Proteins pelleted from culture medium of non-infected human HEK 293 cells

This is a background control for a virion proteomics study. Culture medium from human HEK 293 cells that did not produce Mason-Pfizer monkey virus was taken through the same purification used for virus particles: filtration, ultracentrifugation through a sucrose cushion and an iodixanol density gradient. It contains no virus and shows which cell-derived material co-sediments with particles of virion density.

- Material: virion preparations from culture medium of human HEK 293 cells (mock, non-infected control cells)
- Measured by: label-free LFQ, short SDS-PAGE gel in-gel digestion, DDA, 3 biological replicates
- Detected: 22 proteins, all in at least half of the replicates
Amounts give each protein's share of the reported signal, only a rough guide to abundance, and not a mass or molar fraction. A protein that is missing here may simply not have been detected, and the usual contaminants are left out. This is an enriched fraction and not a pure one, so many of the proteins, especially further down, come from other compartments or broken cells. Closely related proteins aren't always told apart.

1. H4C1 – Histone H4: 18%, annotated in: nucleus and chromosome
2. ACTG1 – Actin, cytoplasmic 2: 13%, annotated in: cytoplasm and cytoskeleton
3. H3C15/H3-4/H3-3A/… – Histone H3.2: 8.5%, annotated in: nucleus and chromosome
4. HSPA1B/HSPA1A – Heat shock 70 kDa protein 1B: 8.3%, annotated in: cytoplasm and cytoskeleton
5. UBB – Ubiquitin-60S ribosomal protein L40: 8.1%
6. HSPA8 – Heat shock cognate 71 kDa protein: 6.6%, annotated in: cytoplasm and melanosome
7. RPS8 – Small ribosomal subunit protein eS8: 4.1%, annotated in: cytoplasm and membrane
8. ATP1A1 – Sodium/potassium-transporting ATPase subunit alpha-1: 3.4%, annotated in: cell membrane and basolateral cell membrane
9. SDCBP – Syntenin-1: 3.1%, annotated in: cell junction and focal adhesion
10. PARP1 – Poly [ADP-ribose] polymerase 1: 2.5%, annotated in: chromosome and nucleus
11. MFGE8 – Lactadherin: 2.2%, annotated in: membrane and secreted
12. CLTC – Clathrin heavy chain 1: 1.2%, annotated in: cytoplasmic vesicle membrane and membrane
13. CFL1 – Cofilin-1: 1.1%, annotated in: nucleus and cytoplasm
14. HSP90AB1 – Heat shock protein HSP 90-beta: 1.1%, annotated in: cytoplasm and melanosome
15. BSG – Basigin: 0.98%, annotated in: melanosome and cell membrane
16. RPL7A – Large ribosomal subunit protein eL8: 0.82%, annotated in: cytoplasm
17. RPL4 – Large ribosomal subunit protein uL4: 0.78%, annotated in: cytoplasm
18. PDCD6IP – Programmed cell death 6-interacting protein: 0.75%, annotated in: cytoplasm and cytosol
19. GAPDH – Glyceraldehyde-3-phosphate dehydrogenase: 0.72%, annotated in: cytoplasm and cytosol
20. RPS6 – Small ribosomal subunit protein eS6: 0.68%, annotated in: cytoplasm and nucleus
21. ANXA11 – Annexin A11: 0.49%, annotated in: cytoplasm and melanosome
22. PKM – Pyruvate kinase PKM: 0.34%, annotated in: cytoplasm and nucleus

Histones H4 and H3, actin, heat shock proteins and ribosomal proteins lead the list. These point to debris from dying cells. Syntenin-1, lactadherin, basigin, PDCD6IP and the sodium/potassium ATPase are typical of extracellular vesicles, which sediment at densities close to those of retroviral particles.